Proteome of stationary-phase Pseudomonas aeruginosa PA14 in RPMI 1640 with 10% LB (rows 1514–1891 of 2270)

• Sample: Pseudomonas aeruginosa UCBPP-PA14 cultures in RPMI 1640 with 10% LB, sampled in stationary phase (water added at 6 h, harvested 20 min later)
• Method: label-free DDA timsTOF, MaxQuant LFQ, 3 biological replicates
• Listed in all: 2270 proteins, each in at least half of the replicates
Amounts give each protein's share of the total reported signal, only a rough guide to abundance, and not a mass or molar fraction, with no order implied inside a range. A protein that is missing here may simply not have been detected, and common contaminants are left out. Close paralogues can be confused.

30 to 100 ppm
• anmK, Anhydro-N-acetylmuramic acid kinase
• aotP, Arginine/ornithine transport protein AotP
• atpB, ATP synthase subunit a
• bamA, Outer membrane protein assembly factor BamA
• bioH, Putative biotin biosynthesis protein bioH
• ccoN, Cytochrome-c oxidase
• cobL, Precorrin-6y-dependent methyltransferase CobL
• cstA, Carbon starvation protein
• dadA, D-amino acid dehydrogenase
• dcd2, Putative deoxycytidine deaminase
• der, GTPase Der
• drgA, Putative nitroreductase
• elaA, Putative acyltransferase
• eutC, Ethanolamine ammonia-lyase small subunit
• fdhE, Protein FdhE homolog
• flgI, Flagellar P-ring protein
• ftsK, DNA translocase FtsK
• ftsY, Signal recognition particle receptor FtsY
• gacA, Response regulator GacA
• glpR, Glycerol-3-phosphate regulon repressor
• gltF, Putative permease of ABC sugar transporter
• glxR, Putative oxidoreductase
• gntK, Gluconokinase
• hutC, Histidine utilization genes repressor protein
• ilvG, Putative decarboxylase
• ispA, Geranyltranstransferase
• ispD, 2-C-methyl-D-erythritol 4-phosphate cytidylyltransferase
• kdgA, 2-dehydro-3-deoxy-phosphogluconate aldolase
• lexA, LexA repressor
• lsfA, Alkyl hydroperoxide reductase C
• merA, Mercuric reductase
• nadD, Probable nicotinate-nucleotide adenylyltransferase
• nqrF, Na(+)-translocating NADH-quinone reductase subunit F
• nuoC, NADH-quinone oxidoreductase subunit C/D
• nuoE, NADH dehydrogenase I subunit E
• nuoF, NADH-quinone oxidoreductase subunit F
• ordL, Putative oxidoreductase
• PA14_00310, Putative peptidyl-prolyl isomerase
• PA14_01150, DUF1795 domain-containing protein
• PA14_02090, Putative transcriptional regulator, TetR family
• PA14_03855, Probable periplasmic polyamine binding protein
• PA14_04850, Uncharacterized protein
• PA14_04870, Putative peptidase
• PA14_05020, Uncharacterized protein
• PA14_05120, YggU family protein
• PA14_05440, Uncharacterized protein
• PA14_07420, DNA mimic protein DMP19 C-terminal domain-containing protein
• PA14_07430, Peptidase M60 domain-containing protein
• PA14_07660, UPF0229 protein PA14_07660
• PA14_07810, DUF3530 family protein
• PA14_08220, Phage tail assembly chaperone
• PA14_09660, Putative AMP-binding enzyme
• PA14_10020, Gamma-glutamylcyclotransferase AIG2-like domain-containing protein
• PA14_11250, dTDP-4-dehydrorhamnose reductase
• PA14_11280, Putative lipoprotein
• PA14_11940, Lon N-terminal domain-containing protein
• PA14_12840, Possible acetyltransferase, GNAT family
• PA14_13350, Immunity protein 52 domain-containing protein
• PA14_14900, Ancillary SecYEG translocon subunit
• PA14_16590, TIGR00266 family protein
• PA14_17550, AMP nucleosidase
• PA14_18080, Putative transcriptional regulator, TetR family
• PA14_21530, Putative ankyrin domain protein
• PA14_24675, Methyltrans_SAM domain-containing protein
• PA14_25800, Putative transcriptional regulator, TetR family
• PA14_25830, DUF1285 domain-containing protein
• PA14_26560, Putative outer membrane protein
• PA14_27230, Putative transcriptional regulator, MarR family
• PA14_27910, Putative thioesterase
• PA14_29390, Phage_base_V domain-containing protein
• PA14_30370, Sulfurtransferase
• PA14_30470, Putative periplasmic aliphatic sulfonate-binding protein
• PA14_31580, Putative acyl-CoA dehydrogenase
• PA14_33900, Putative aldehyde dehydrogenase
• PA14_34070, Type VI secretion system contractile sheath small subunit
• PA14_34850, Putative tRNA synthase
• PA14_36270, Putative 3-hydroxyisobutyrate dehydrogenase
• PA14_40880, Putative aminoglycoside phosphotransferase
• PA14_40890, Putative short-chain dehydrogenase
• PA14_43720, Putative transcriptional regulator
• PA14_45520, Putative plasmid partitioning protein
• PA14_46300, Putative O-methyltransferase
• PA14_46310, Putative ester cyclase
• PA14_47090, Serine protease
• PA14_47450, YcgL domain-containing protein PA14_47450
• PA14_48450, Putative peptidyl-arginine deiminase
• PA14_48590, Methyltransferase domain-containing protein
• PA14_49440, Probable two-component response regulator
• PA14_49880, YfiR family protein
• PA14_50890, Class I SAM-dependent methyltransferase
• PA14_51090, Probable short-chain dehydrogenase
• PA14_51600, Uncharacterized protein
• PA14_53160, DSBA-like thioredoxin domain-containing protein
• PA14_54810, L,D-TPase catalytic domain-containing protein
• PA14_57690, Z-ring associated protein G
• PA14_57970, Nucleotide-binding protein PA14_57970
• PA14_58220, Putative carboxymuconolactone decarboxylase
• PA14_60560, TraR/DksA family transcriptional regulator
• PA14_60960, DUF3015 domain-containing protein
• PA14_62260, Cyclic nucleotide-binding domain-containing protein
• PA14_62410, PhzF family phenazine biosynthesis protein
• PA14_62650, DUF748 domain-containing protein
• PA14_63280, Putative transcriptional regulator
• PA14_63330, Putative glycerolphosphodiesterase
• PA14_65720, Putative lipoprotein
• PA14_66000, Putative oxidoreductase
• PA14_66150, GNAT family N-acetyltransferase
• PA14_66760, Putative cell division protein
• PA14_68510, Putative acyl-CoA dehydrogenase
• PA14_68670, Putative carboxypeptidase
• PA14_70490, Putative lipoprotein
• PA14_71450, Lipoprotein
• PA14_72520, ribonucleoside-diphosphate reductase
• PA14_73100, DUF1850 domain-containing protein
• pchR, Transcriptional regulator PchR
• pdhA, Pyruvate dehydrogenase E1 component subunit alpha
• pilM, Type 4 fimbrial biogenesis protein PilM
• proB, Glutamate 5-kinase
• psd, Phosphatidylserine decarboxylase proenzyme
• psfA, Putative glutathione S-transferase
• rhlB, ATP-dependent RNA helicase RhlB
• rimK, Probable alpha-L-glutamate ligase
• rmf, Ribosome modulation factor
• rnpA, Ribonuclease P protein component
• rpmE2, Large ribosomal subunit protein bL31B
• rsfS, Ribosomal silencing factor RsfS
• sbcB, Exodeoxyribonuclease I
• selA, L-seryl-tRNA(Sec) selenium transferase
• selU, tRNA 2-selenouridine synthase
• speD, S-adenosylmethionine decarboxylase proenzyme
• sspB, Stringent starvation protein B
• tonB, Protein TonB
• trpF, N-(5'-phosphoribosyl)anthranilate isomerase
• ubiD, 3-octaprenyl-4-hydroxybenzoate carboxy-lyase
• ubiX, Flavin prenyltransferase UbiX
• ureC, Urease subunit alpha
• wapQ, Putative heptose kinase WapQ
• xcpQ, General secretion pathway protein D
• yafJ, Putative glutamine amidotransferase
• yjfH, 23S rRNA (guanosine-2-O-)-methyltransferase RlmB
• ylbA, Uncharacterized protein
• zapE, Cell division protein ZapE

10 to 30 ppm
• acsL, Putative acetyl-coa synthetase
• aer, Aerotaxis receptor Aer
• alaS, Alanine--tRNA ligase
• algU, RNA polymerase sigma factor
• apbA, 2-dehydropantoate 2-reductase
• apt, Adenine phosphoribosyltransferase
• argF, Ornithine carbamoyltransferase
• argR, Transcriptional regulator ArgR
• aroE, Shikimate dehydrogenase (NADP(+))
• attL, Putative alcohol dehydrogenase, iron-containing
• braG, High-affinity branched-chain amino acid transport ATP-binding protein
• chpA, Histidine kinase
• chpC, Putative chemotaxis protein methyltransferase CheR
• cobB, NAD-dependent protein deacylase
• cobP, Bifunctional adenosylcobalamin biosynthesis protein
• cobW, Putative cobalamin biosynthesis protein cobW
• copR, Putative two-component response regulator
• coxB, Cytochrome c oxidase subunit 2
• creB, Two-component response regulator CreB
• cycH, Cytochrome c-type biogenesis protein
• cysN, Multifunctional fusion protein
• dnaQ, DNA polymerase III subunit epsilon
• eutB, Ethanolamine ammonia-lyase large subunit, EutB
• fabF2, 3-oxoacyl-[acyl-carrier-protein] synthase 2
• fecA, Putative TonB-dependent receptor
• fepB, Ferrienterobactin-binding periplasmic protein FepB
• fis, DNA-binding protein Fis
• fliM, Flagellar motor switch protein FliM
• folE1, GTP cyclohydrolase 1
• gbt, Glycine betaine transmethylase
• glgE, Alpha-1,4-glucan:maltose-1-phosphate maltosyltransferase
• gloA1, Lactoylglutathione lyase
• gltJ, Putative permease of ABC transporter
• hemY, Putative enzyme of heme biosynthesis
• icp, Inhibitor of cysteine peptidase
• katA, Catalase
• ksgA, Ribosomal RNA small subunit methyltransferase A
• lepA, Elongation factor 4
• lepB, Signal peptidase I
• leuD, 3-isopropylmalate dehydratase small subunit
• ligA, DNA ligase
• lipA, Lipoyl synthase
• lipB, Octanoyltransferase
• lpd3, Dihydrolipoyl dehydrogenase
• malQ, 4-alpha-glucanotransferase
• metE, 5-methyltetrahydropteroyltriglutamate--homocysteine methyltransferase
• mexR, Multidrug resistance operon repressor MexR
• moaE, MPT synthase subunit 2
• mobA, Molybdenum cofactor guanylyltransferase
• modR, Putative molybdenum transport regulator
• morB, Morphinone reductase
• mqoA, Probable malate:quinone oxidoreductase
• msbA, ATP-dependent lipid A-core flippase
• mscL, Large-conductance mechanosensitive channel
• mtlE, Putative binding protein component of ABC maltose/mannitol transporter
• mucA, Anti-sigma factor MucA
• nadB, L-aspartate oxidase
• nfxB, Transcriptional regulatory protein NfxB
• nqrC, Na(+)-translocating NADH-quinone reductase subunit C
• nudC, NAD-capped RNA hydrolase NudC
• nuoB, NADH-quinone oxidoreductase subunit B
• opgH, Glucans biosynthesis glucosyltransferase H
• PA14_00770, Putative phosphatase
• PA14_01010, Type VI secretion system contractile sheath small subunit
• PA14_01750, Putative hydrolase
• PA14_01980, Putative transcriptional regulator, LysR family
• PA14_02050, Putative gamma-glutamyltranspeptidase
• PA14_02910, Putative transcriptional regulator, IclR family
• PA14_03166, Uncharacterized protein
• PA14_03510, Cupin type-2 domain-containing protein
• PA14_04430, NRDE family protein
• PA14_04810, Aldehyde dehydrogenase
• PA14_05450, Ribosomal RNA small subunit methyltransferase E
• PA14_05970, Zn_protease domain-containing protein
• PA14_06120, Putative glutathione S-transferase
• PA14_06620, Putative acyl-CoA dehydrogenase
• PA14_06960, Putative oxidoreductase
• PA14_08100, Phage tail assembly protein
• PA14_09810, B3/B4 tRNA-binding domain-containing protein
• PA14_09950, Putative oxidoreductase
• PA14_10530, Putative transcriptional regulator, GntR family
• PA14_11350, Methyltransferase
• PA14_11370, Putative lipoprotein
• PA14_12330, PhoH family protein
• PA14_12890, Possible phosphatase/hydrolase
• PA14_13190, PINc domain-containing protein
• PA14_14060, Putative long-chain-fatty-acid-CoA ligase
• PA14_14290, GST N-terminal domain-containing protein
• PA14_14300, Putative zinc-binding oxidoreductase
• PA14_14370, Putative ABC-transporter ATP-binding component
• PA14_15020, DUF5629 domain-containing protein
• PA14_15580, Possible Type II restriction enzyme, methylase subunit
• PA14_15710, DUF2239 family protein
• PA14_15770, NGG1p interacting factor NIF3
• PA14_16680, Pilin assembly protein
• PA14_17730, Putative carbon-nitrogen hydrolase family protein
• PA14_19730, Putative oxidoreductase, short-chain dehydrogenase/reductase family
• PA14_19750, (S)-ureidoglycine aminohydrolase cupin domain-containing protein
• PA14_19860, Protein SirB1 N-terminal domain-containing protein
• PA14_20980, Putative short chain dehydrogenas
• PA14_21510, 3-isopropylmalate dehydratase
• PA14_21640, Putative oxidoreductase, short chain dehydrogenase/reductase
• PA14_22470, Putative transcriptional regulator, LysR family
• PA14_22530, Putative glutathione S-transferase
• PA14_23810, Putative aspartate-semialdehyde dehydrogenase
• PA14_24940, Putative oxidase
• PA14_25060, F0F1-type ATP synthase subunit beta
• PA14_25130, PasA protein
• PA14_26390, Putative iron transport system substrate-binding protein
• PA14_27580, Putative glutathione S-transferase
• PA14_27710, Dehydrogenase
• PA14_28050, Putative methyl-accepting chemotaxis protein
• PA14_28830, ATP-binding protein
• PA14_28990, Uncharacterized protein
• PA14_29130, Putative ATPase, AAA family
• PA14_29410, Putative serine/threonine dehydratase
• PA14_29710, PepSY domain-containing protein
• PA14_30100, JmjC domain-containing protein
• PA14_31440, DUF4946 domain-containing protein
• PA14_31770, Putative oxidoreductase
• PA14_32520, Putative flavin-dependent oxidoreductase
• PA14_33150, DUF4946 domain-containing protein
• PA14_33440, Putative transcriptional regulator, LysR family
• PA14_33520, Putative thioesterase
• PA14_33590, Thiamine pyrophosphate-binding protein
• PA14_35200, Putative acetyltransferase
• PA14_35760, N-acetyltransferase domain-containing protein
• PA14_36605, Probable glycosyl hydrolase
• PA14_36620, DUF2934 domain-containing protein
• PA14_38710, MmcQ/YjbR family DNA-binding protein
• PA14_38720, Glycolipid-binding domain-containing protein
• PA14_39390, Ribosomal protein S6 modification enzyme
• PA14_39790, Uncharacterized protein
• PA14_40200, Putative exported oxidoreductase
• PA14_41030, SnoaL-like domain-containing protein
• PA14_41710, Putative membrain protein
• PA14_43240, Flavin reductase like domain-containing protein
• PA14_43740, Putative 5-oxo-L-prolinase
• PA14_44320, Putative hydrolase
• PA14_44830, Putative polysaccharide deacetylase
• PA14_44980, Putative transcriptional regulator, TetR family
• PA14_45190, Putative glycerol kinase
• PA14_45210, Putative D-aminopeptidase
• PA14_46440, Putative acetyltransferase
• PA14_46640, Probable siderophore receptor
• PA14_47250, DUF4440 domain-containing protein
• PA14_47390, Putative transmembrane sensor
• PA14_48200, Putative enoyl-CoA hydratase/isomerase
• PA14_48810, Putative transcriptional regulator, Sir2 family
• PA14_49540, R2K_3 domain-containing protein
• PA14_50310, Possible sugar nucleotidyltransferase
• PA14_50610, Probable short-chain dehydrogenase
• PA14_51205, Probable transcriptional regulator
• PA14_51490, Nudix hydrolase domain-containing protein
• PA14_53300, Alkyl hydroperoxide reductase C
• PA14_53560, Uncharacterized protein
• PA14_53860, VOC domain-containing protein
• PA14_54670, 3-hydroxyisobutyrate dehydrogenase
• PA14_55070, Transposase
• PA14_56190, DUF4124 domain-containing protein
• PA14_56420, Putative membrane protein
• PA14_56970, DUF190 domain-containing protein
• PA14_57180, Corrinoid adenosyltransferase
• PA14_57930, Lipopolysaccharide export system ATP-binding protein LptB
• PA14_58620, VOC domain-containing protein
• PA14_61360, Putative acetyltransferase
• PA14_61410, PhnB-like domain-containing protein
• PA14_61980, Chromosome partitioning protein
• PA14_62250, TfoX C-terminal domain-containing protein
• PA14_63270, Putative short-chain dehydrogenase
• PA14_63350, Putative acetyltransferase, GNAT family
• PA14_65590, ABC-type transport auxiliary lipoprotein component domain-containing protein
• PA14_66090, Putative toluene tolerance protein
• PA14_66120, Spore protein YkvP/CgeB glycosyl transferase-like domain-containing protein
• PA14_66160, Putative glycosyl transferase
• PA14_66480, Putative ATPase nvolved in chromosome partitioning
• PA14_67020, Uncharacterized protein
• PA14_67210, Sel1 repeat family protein
• PA14_68060, Putative amino acid ABC transporter, ATP-binding protein
• PA14_68955, Probable FAD-dependent oxidoreductase
• PA14_70010, Putative endoribonuclease L-PSP family protein
• PA14_70100, Putative Glycine/D-amino acid oxidase
• PA14_71700, Putative acetyltransferase, GNAT family
• PA14_72260, Putative acetyltransferase
• PA14_73140, Putative cyclopropan-fatty-acyl-phospholipid synthase
• parC, DNA topoisomerase 4 subunit A
• parE, DNA topoisomerase 4 subunit B
• pcaB, 3-carboxy-cis,cis-muconate cycloisomerase
• pcaC, Gamma-carboxymuconolactone decarboxylase
• pcd, Probable aldehyde dehydrogenase
• pchI, Putative ATP-binding component of ABC transporter
• pcnB, Poly(A) polymerase I
• pdhB, Putative pyruvate dehydrogenase E1 component, beta subunit
• phaC2, Poly(3-hydroxyalkanoic acid) synthase 2
• pheS, Phenylalanine--tRNA ligase alpha subunit
• phnW, 2-aminoethylphosphonate--pyruvate transaminase
• pilJ, Type IV pili methyl-accepting chemotaxis transducer PilJ
• pilR, Two-component response regulator PilR
• pmrA, Two-component response regulator
• pobA, p-hydroxybenzoate hydroxylase
• ptsP, Phosphoenolpyruvate--protein phosphotransferase
• pyrD, Dihydroorotate dehydrogenase (quinone)
• radA, DNA repair protein RadA
• rbsR, Ribose operon repressor RbsR
• rhs, RHS repeat protein
• ribD, Riboflavin biosynthesis protein RibD
• rimM, Ribosome maturation factor RimM
• rnc, Ribonuclease 3
• rnd, Ribonuclease D
• rpoN, RNA polymerase sigma-54 factor
• rsaL, Regulatory protein RsaL
• rsmC, Ribosomal RNA small subunit methyltransferase C
• rsmJ, Ribosomal RNA small subunit methyltransferase J
• ruvB, Holliday junction branch migration complex subunit RuvB
• sdaA, L-serine dehydratase
• serB, O-phosphoserine phosphohydrolase
• sfsA, Sugar fermentation stimulation protein homolog
• smc, Chromosome partition protein Smc
• spuB, Glutamine synthetase
• tolA, TolA protein
• tolR, Tol-Pal system protein TolR
• treA, Periplasmic trehalase
• trmB, tRNA (guanine-N(7)-)-methyltransferase
• ubiJ, Ubiquinone biosynthesis accessory factor UbiJ
• uvrD, DNA helicase
• vacJ, Putative lipoprotein
• waaP, Lipopolysaccharide core heptose(I) kinase
• wspA, Putative methyl-accepting chemotaxis transducer
• wspF, Protein-glutamate methylesterase/protein-glutamine glutaminase
• ybgC, Uncharacterized protein
• yfcY, Putative acyl-CoA thiolase
• yhbY, Putative RNA-binding protein
• yhhF, Ribosomal RNA small subunit methyltransferase D
• yhiN, Putative periplasmic protein
• yncA, Putative phosphinothricin N-acetyltransferase
• yrkI, Uncharacterized protein